queG Epoxyqueuosine reductase in Escherichia coli

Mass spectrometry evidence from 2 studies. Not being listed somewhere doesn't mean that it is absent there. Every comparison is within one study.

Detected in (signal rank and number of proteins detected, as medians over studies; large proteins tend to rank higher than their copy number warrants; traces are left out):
  cultured cells; rank 1700 of 2400 (1 study)

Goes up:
  Escherichia coli ATCC 25922 cultures in LB medium | recA deletion vs wild type, both treated with ciprofloxacin | 2.1x (n=6)

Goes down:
  Escherichia coli BW25113 cells grown in Mueller Hinton broth, stationary phase | tolC ybjP double deletion vs wild type, stationary phase | 1.7x (n=3)